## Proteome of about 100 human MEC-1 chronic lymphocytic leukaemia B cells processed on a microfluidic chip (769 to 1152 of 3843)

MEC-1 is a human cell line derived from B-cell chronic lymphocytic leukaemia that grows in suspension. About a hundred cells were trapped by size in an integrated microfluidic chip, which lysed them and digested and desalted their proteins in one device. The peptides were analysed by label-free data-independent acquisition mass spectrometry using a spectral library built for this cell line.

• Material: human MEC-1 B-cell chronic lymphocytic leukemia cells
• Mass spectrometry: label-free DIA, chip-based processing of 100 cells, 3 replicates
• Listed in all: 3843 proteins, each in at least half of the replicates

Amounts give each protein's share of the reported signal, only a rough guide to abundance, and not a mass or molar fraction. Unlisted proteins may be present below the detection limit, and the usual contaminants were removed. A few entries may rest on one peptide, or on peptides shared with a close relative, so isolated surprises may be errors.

Symbol,Accession,Amount (%),Seen in
ARHGAP17,Q68EM7,0.017,3/3
MAP4,P27816,0.017,3/3
NDUFS1,P28331,0.017,3/3
RAB5A,P20339,0.017,3/3
SON,P18583,0.017,3/3
CHD4,Q14839,0.016,3/3
PPP1CC,P36873,0.016,3/3
DDX18,Q9NVP1,0.016,3/3
EML4,Q9HC35,0.016,3/3
PDHB,P11177,0.016,3/3
DDX46,Q7L014,0.016,3/3
RPL18A,Q02543,0.016,3/3
ESD,P10768,0.016,3/3
EIF5,P55010,0.016,3/3
UCHL5,Q9Y5K5,0.016,3/3
CPNE1,Q99829,0.016,3/3
UPF1,Q92900,0.016,3/3
TFAM,Q00059,0.016,3/3
SEPTIN11,Q9NVA2,0.016,3/3
NUP93,Q8N1F7,0.016,3/3
SNRPA,P09012,0.016,3/3
CRIP1,P50238,0.016,3/3
CUTA,O60888,0.016,3/3
UBLCP1,Q8WVY7,0.016,3/3
CSTB,P04080,0.016,3/3
RRP12,Q5JTH9,0.016,3/3
SOD1,P00441,0.016,3/3
DR1,Q01658,0.016,3/3
RRM2,P31350,0.016,3/3
PCBP2,Q15366,0.016,3/3
NUTF2,P61970,0.016,3/3
ATP5MK,Q96IX5,0.016,3/3
MVP,Q14764,0.016,3/3
LARP1,Q6PKG0,0.016,3/3
DECR1,Q16698,0.016,3/3
CSTF2T,Q9H0L4,0.016,3/3
USP7,Q93009,0.016,3/3
ELOB,Q15370,0.016,3/3
RPL10,P27635,0.016,3/3
ZC3HAV1,Q7Z2W4,0.016,3/3
EIF4G2,P78344,0.016,3/3
FUBP3,Q96I24,0.016,3/3
PSMB5,P28074,0.016,3/3
GFUS,Q13630,0.016,3/3
PDCD11,Q14690,0.016,3/3
NME2P1,O60361,0.016,3/3
CPSF7,Q8N684,0.016,3/3
RRP9,O43818,0.016,3/3
LGALS3,P17931,0.016,3/3
CDV3,Q9UKY7,0.015,3/3
BPNT1,O95861,0.015,3/3
ACTR2,P61160,0.015,3/3
PPM1G,O15355,0.015,3/3
EMC1,Q8N766,0.015,3/3
SRRT,Q9BXP5,0.015,3/3
ACOX3,O15254,0.015,3/3
DBNL,Q9UJU6,0.015,3/3
DPP3,Q9NY33,0.015,3/3
CDC37,Q16543,0.015,3/3
KARS1,Q15046,0.015,3/3
CACYBP,Q9HB71,0.015,3/3
SRSF10,O75494,0.015,3/3
HEATR1,Q9H583,0.015,3/3
UGP2,Q16851,0.015,3/3
AP2S1,P53680,0.015,3/3
ALOX5AP,P20292,0.015,3/3
EIF1B/EIF1,O60739,0.015,3/3
AK6,Q9Y3D8,0.015,3/3
AFG3L2,Q9Y4W6,0.015,3/3
M6PR,P20645,0.015,3/3
MRPL21,Q7Z2W9,0.015,3/3
FKBP2,P26885,0.015,3/3
PSMB4,P28070,0.015,3/3
DDX1,Q92499,0.015,3/3
TGFB1,P01137,0.015,3/3
PPP2CA,P67775,0.015,3/3
TOMM70,O94826,0.015,3/3
ENSA,O43768,0.015,3/3
PSMF1,Q92530,0.015,3/3
GYG1,P46976,0.015,3/3
INTS11,Q5TA45,0.015,3/3
BOP1,Q14137,0.015,3/3
NUDT21,O43809,0.015,3/3
MRPL43,Q8N983,0.015,3/3
IPO4,Q8TEX9,0.015,3/3
SARS1,P49591,0.015,3/3
PSMD13,Q9UNM6,0.015,3/3
CAPN1,P07384,0.015,3/3
ACSL1,P33121,0.015,3/3
PSAT1,Q9Y617,0.015,3/3
PRPF6,O94906,0.015,3/3
NAXE,Q8NCW5,0.015,3/3
FXR1,P51114,0.015,3/3
PFAS,O15067,0.015,3/3
BANF1,O75531,0.015,3/3
CD58,P19256,0.015,3/3
TBRG4,Q969Z0,0.015,3/3
CIRBP,Q14011,0.015,3/3
PSMC5,P62195,0.015,3/3
UBA2,Q9UBT2,0.015,3/3
MARK3,P27448,0.015,3/3
SNU13,P55769,0.014,3/3
NHP2,Q9NX24,0.014,3/3
ADSS2,P30520,0.014,3/3
DNAJC3,Q13217,0.014,3/3
GNB2,P62879,0.014,3/3
LYPLAL1,Q5VWZ2,0.014,3/3
HCLS1,P14317,0.014,3/3
ADH5,P11766,0.014,3/3
USP10,Q14694,0.014,3/3
ABCF2,Q9UG63,0.014,3/3
RAB1B,Q9H0U4,0.014,3/3
TIA1,P31483,0.014,3/3
TSN,Q15631,0.014,3/3
NAA15,Q9BXJ9,0.014,3/3
POLR2L,P62875,0.014,3/3
TFG,Q92734,0.014,3/3
NCAPD2,Q15021,0.014,3/3
NDUFV2,P19404,0.014,3/3
SPCS2,Q15005,0.014,3/3
CHCHD2P9/CHCHD2,Q5T1J5,0.014,3/3
DNM2,P50570,0.014,3/3
SRSF11,Q05519,0.014,3/3
GRSF1,Q12849,0.014,3/3
WDR73,Q6P4I2,0.014,3/3
HBS1L,Q9Y450,0.014,3/3
IMPA1,P29218,0.014,3/3
PAFAH1B3,Q15102,0.014,3/3
YWHAQ,P27348,0.014,3/3
ADSL,P30566,0.014,3/3
OTUB1,Q96FW1,0.014,3/3
DNAJC7,Q99615,0.014,3/3
PRDX4,Q13162,0.014,3/3
ELP3,Q9H9T3,0.014,3/3
PAFAH1B2,P68402,0.014,3/3
HELLS,Q9NRZ9,0.014,3/3
MRPL19,P49406,0.014,3/3
IDH3G,P51553,0.014,3/3
DYNC1H1,Q14204,0.014,3/3
CENPE,Q02224,0.014,3/3
TXNDC12,O95881,0.014,3/3
DPM3,Q9P2X0,0.014,3/3
LPXN,O60711,0.014,3/3
IL16,Q14005,0.014,3/3
SEPTIN6,Q14141,0.014,3/3
MAPK1,P28482,0.014,3/3
PSIP1,O75475,0.014,3/3
PRPF40A,O75400,0.014,3/3
UFD1,Q92890,0.014,3/3
TPR,P12270,0.014,3/3
PRPF3,O43395,0.014,3/3
SEC31A,O94979,0.014,3/3
MRPS28,Q9Y2Q9,0.014,3/3
EXOSC7,Q15024,0.014,3/3
OCIAD1,Q9NX40,0.013,3/3
FIGNL1,Q6PIW4,0.013,3/3
MARCKSL1,P49006,0.013,3/3
SMNDC1,O75940,0.013,3/3
MRPL23,Q16540,0.013,3/3
GRAP2,O75791,0.013,3/3
NUDT5,Q9UKK9,0.013,3/3
SEPTIN2,Q15019,0.013,3/3
HDGF,P51858,0.013,3/3
GMFG,O60234,0.013,3/3
ARHGDIA,P52565,0.013,3/3
MRPL49,Q13405,0.013,3/3
TUBG1,P23258,0.013,3/3
CTPS1,P17812,0.013,3/3
SELENOH,Q8IZQ5,0.013,3/3
PABPC4,Q13310,0.013,3/3
PRKCSH,P14314,0.013,3/3
IDH3B,O43837,0.013,3/3
MLEC,Q14165,0.013,3/3
RBCK1,Q9BYM8,0.013,3/3
ETFA,P13804,0.013,3/3
COPE,O14579,0.013,3/3
RPL7L1,Q6DKI1,0.013,3/3
DCTPP1,Q9H773,0.013,3/3
RTRAF,Q9Y224,0.013,3/3
PLCG2,P16885,0.013,3/3
DDX6,P26196,0.013,3/3
ARL8B,Q9NVJ2,0.013,3/3
BLMH,Q13867,0.013,3/3
LONP1,P36776,0.013,3/3
ESYT1,Q9BSJ8,0.013,3/3
IMP4,Q96G21,0.013,3/3
NCAPH,Q15003,0.013,3/3
CHORDC1,Q9UHD1,0.013,3/3
EIF3L,Q9Y262,0.013,3/3
U2SURP,O15042,0.013,3/3
OFD1,O75665,0.013,3/3
MRRF,Q96E11,0.013,3/3
SMARCC1,Q92922,0.013,3/3
CSNK2A2,P19784,0.013,3/3
TTLL12,Q14166,0.013,3/3
ALDOC,P09972,0.013,3/3
RHOG,P84095,0.013,3/3
NDUFB8,O95169,0.013,3/3
FTSJ3,Q8IY81,0.013,3/3
HTATSF1,O43719,0.013,3/3
SH3BGRL,O75368,0.013,3/3
PSMC1,P62191,0.013,3/3
MSH6,P52701,0.013,3/3
PAK2,Q13177,0.013,3/3
SNX1,Q13596,0.013,3/3
MNAT1,P51948,0.013,3/3
KIF2A,O00139,0.013,3/3
DNAJA3,Q96EY1,0.013,3/3
SEC22B,O75396,0.013,3/3
CTSZ,Q9UBR2,0.013,3/3
SCP2,P22307,0.013,3/3
SUCLG2,Q96I99,0.013,3/3
NAA50,Q9GZZ1,0.013,3/3
PFKP,Q01813,0.013,3/3
CDC5L,Q99459,0.013,3/3
GEMIN5,Q8TEQ6,0.013,3/3
HNRNPUL1,Q9BUJ2,0.012,3/3
TM9SF2,Q99805,0.012,3/3
GPX1,P07203,0.012,3/3
NSUN5,Q96P11,0.012,3/3
KPNA6,O60684,0.012,3/3
MAP1LC3B2/MAP1LC3B/MAP1LC3A,A6NCE7,0.012,3/3
DNAJA1,P31689,0.012,3/3
PTPRC,P08575,0.012,3/3
PSMD2,Q13200,0.012,3/3
CASP3,P42574,0.012,3/3
NMT1,P30419,0.012,3/3
RASAL3,Q86YV0,0.012,3/3
TIMM13,Q9Y5L4,0.012,3/3
RAB18,Q9NP72,0.012,3/3
AP2M1,Q96CW1,0.012,3/3
EIF2AK2,P19525,0.012,3/3
NDUFB4,O95168,0.012,3/3
DHX30,Q7L2E3,0.012,3/3
TM9SF4,Q92544,0.012,3/3
AP1B1,Q10567,0.012,3/3
CD2BP2,O95400,0.012,3/3
AIP,O00170,0.012,3/3
CHMP4A,Q9BY43,0.012,3/3
HCFC1,P51610,0.012,3/3
SEC24C,P53992,0.012,3/3
C19orf53,Q9UNZ5,0.012,3/3
NCBP2,P52298,0.012,3/3
DDX54,Q8TDD1,0.012,3/3
CSNK2A1,P68400,0.012,3/3
WDR3,Q9UNX4,0.012,3/3
PFDN2,Q9UHV9,0.012,3/3
DDX24,Q9GZR7,0.012,3/3
RTCB,Q9Y3I0,0.012,3/3
SF3A3,Q12874,0.012,3/3
WIPF1,O43516,0.012,3/3
PWP1,Q13610,0.012,3/3
SRSF5,Q13243,0.012,3/3
POLR1D,Q9Y2S0,0.012,3/3
HSPA14,Q0VDF9,0.012,3/3
CBFB,Q13951,0.012,3/3
HSPA4L,O95757,0.012,3/3
TMED10,P49755,0.012,3/3
CYB5R3,P00387,0.012,3/3
TCOF1,Q13428,0.012,3/3
RAB5C,P51148,0.012,3/3
EDC4,Q6P2E9,0.012,3/3
NUCB1,Q02818,0.012,3/3
DNAJA2,O60884,0.012,3/3
SYNE2,Q8WXH0,0.012,3/3
SNW1,Q13573,0.012,3/3
DHFR,P00374,0.012,3/3
ARMCX3,Q9UH62,0.012,2/3
PMPCA,Q10713,0.012,3/3
MAT2B,Q9NZL9,0.012,3/3
RBM12,Q9NTZ6,0.011,3/3
PSME3IP1,Q9GZU8,0.011,3/3
RAP1B,P61224,0.011,3/3
NAPA,P54920,0.011,3/3
DPYSL2,Q16555,0.011,3/3
HNRNPAB,Q99729,0.011,3/3
C19orf47,Q8N9M1,0.011,3/3
LSM12,Q3MHD2,0.011,3/3
IGF2BP3,O00425,0.011,3/3
EHD4,Q9H223,0.011,3/3
CDK2,P24941,0.011,3/3
NOMO3/NOMO1/NOMO2,P69849,0.011,3/3
NOP14,P78316,0.011,3/3
PFKM,P08237,0.011,3/3
MAP2K1,Q02750,0.011,3/3
LYRM7,Q5U5X0,0.011,3/3
DIS3,Q9Y2L1,0.011,3/3
PGRMC2,O15173,0.011,3/3
MRPL13,Q9BYD1,0.011,3/3
DNAJC9,Q8WXX5,0.011,3/3
CNPY2,Q9Y2B0,0.011,3/3
RAD21,O60216,0.011,3/3
ATP6V1G1,O75348,0.011,3/3
NUP50,Q9UKX7,0.011,3/3
HDAC1,Q13547,0.011,3/3
FKBP3,Q00688,0.011,3/3
MTCH2,Q9Y6C9,0.011,3/3
G6PD,P11413,0.011,3/3
DNASE2,O00115,0.011,3/3
JPT1,Q9UK76,0.011,3/3
ERLIN1,O75477,0.011,3/3
HP1BP3,Q5SSJ5,0.011,3/3
SMC3,Q9UQE7,0.011,3/3
PTPN1,P18031,0.011,3/3
CCAR2,Q8N163,0.011,3/3
SRC,P12931,0.011,3/3
RALA,P11233,0.011,3/3
ELL,P55199,0.011,3/3
RAE1,P78406,0.011,3/3
CYRIB,Q9NUQ9,0.011,3/3
SURF6,O75683,0.011,3/3
TXNDC17,Q9BRA2,0.011,3/3
WDR36,Q8NI36,0.011,3/3
APMAP,Q9HDC9,0.011,3/3
PSMD9,O00233,0.011,3/3
NRAS,P01111,0.011,3/3
SELL,P14151,0.011,3/3
ANXA11,P50995,0.011,3/3
MPI,P34949,0.011,3/3
ITGB7,P26010,0.011,3/3
ECH1,Q13011,0.011,3/3
PPP4C,P60510,0.011,3/3
EIF2B1,Q14232,0.011,3/3
OXSR1,O95747,0.011,3/3
TMEM160,Q9NX00,0.011,3/3
CD44,P16070,0.011,3/3
SLC2A1,P11166,0.011,3/3
DDX47,Q9H0S4,0.011,3/3
PCNP,Q8WW12,0.011,3/3
NSA2,O95478,0.011,3/3
RRP1,P56182,0.011,3/3
UBXN1,Q04323,0.011,3/3
CLIP2,Q9UDT6,0.011,3/3
GSPT1,P15170,0.011,3/3
SWAP70,Q9UH65,0.011,3/3
CRYZ,Q08257,0.011,3/3
PPP1R7,Q15435,0.011,3/3
RIDA,P52758,0.011,3/3
RABL6,Q3YEC7,0.011,3/3
GSR,P00390,0.011,3/3
CLPP,Q16740,0.011,3/3
ERO1A,Q96HE7,0.011,3/3
FKBP11,Q9NYL4,0.01,3/3
ASPM,Q8IZT6,0.01,3/3
UCK2,Q9BZX2,0.01,3/3
PFN2,P35080,0.01,3/3
TXLNA,P40222,0.01,3/3
PFDN1,O60925,0.01,3/3
HM13,Q8TCT9,0.01,3/3
LUC7L2,Q9Y383,0.01,3/3
UTP18,Q9Y5J1,0.01,3/3
BYSL,Q13895,0.01,3/3
TRAPPC3,O43617,0.01,3/3
MOGS,Q13724,0.01,3/3
SLC1A4,P43007,0.01,3/3
MSH2,P43246,0.01,3/3
WARS1,P23381,0.01,3/3
BRIX1,Q8TDN6,0.01,3/3
SART1,O43290,0.01,3/3
DRG1,Q9Y295,0.01,3/3
UQCRC2,P22695,0.01,3/3
PSMC6,P62333,0.01,3/3
FAH,P16930,0.01,3/3
RAVER1,Q8IY67,0.01,3/3
PLPBP,O94903,0.01,3/3
NANS,Q9NR45,0.01,3/3
YBX1,P67809,0.01,3/3
UBE2S,Q16763,0.01,3/3
NOP16,Q9Y3C1,0.01,3/3
NDUFB10,O96000,0.01,3/3
STAU1,O95793,0.01,3/3
MAGOH/MAGOHB,P61326,0.01,3/3
CD53,P19397,0.01,3/3
SF3B6,Q9Y3B4,0.01,3/3
DNAAF5,Q86Y56,0.01,3/3
HNRNPUL2,Q1KMD3,0.01,3/3
SDHB,P21912,0.01,3/3
ARF6,P62330,0.01,3/3
AP3B1,O00203,0.01,3/3
MCCC2,Q9HCC0,0.01,3/3
CD74,P04233,0.01,3/3
POLR1C,O15160,0.0099,3/3
STT3B,Q8TCJ2,0.0099,3/3
CCDC6,Q16204,0.0099,3/3